**Acadsb (Short/branched chain specific acyl-CoA dehydrogenase mitochondrial) in Mesocricetus auratus**

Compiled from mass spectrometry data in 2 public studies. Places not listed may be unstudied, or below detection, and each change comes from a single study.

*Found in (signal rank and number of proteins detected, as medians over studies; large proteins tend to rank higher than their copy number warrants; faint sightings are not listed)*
  BHK-21 cells — no. 1300 of 7000 (1 study)
  inferior colliculus — no. 1200 of 5000 (1 study)

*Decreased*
  hamster BHK-21 fibroblast cells | 4 °C cold exposure vs 37 °C | 1.5-fold (n=4)